== Rattus norvegicus Yju2, Splicing factor YJU2 ==

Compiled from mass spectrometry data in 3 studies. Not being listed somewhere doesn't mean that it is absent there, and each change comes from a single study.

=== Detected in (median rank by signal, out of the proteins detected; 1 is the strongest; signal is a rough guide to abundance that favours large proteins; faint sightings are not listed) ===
- heart primordium: rank 2300 of 7200 (1 study)
- primitive heart tube: rank 3000 of 7100 (1 study)
- INS-1E cells: rank 6700 of 10000 (1 study)

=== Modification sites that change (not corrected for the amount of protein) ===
- S211 and/or S213 phosphorylation (A2VD11): hyperosmotic stress vs untreated — differentiated rat L6 myotubes — 2.2x lower (n=3)
- S308 phosphorylation (A2VD11): hyperosmotic stress vs untreated — differentiated rat L6 myotubes — 1.9x lower (n=3)
- S311 and/or S313 phosphorylation (A2VD11): hyperosmotic stress vs untreated — differentiated rat L6 myotubes — 1.9x lower (n=3)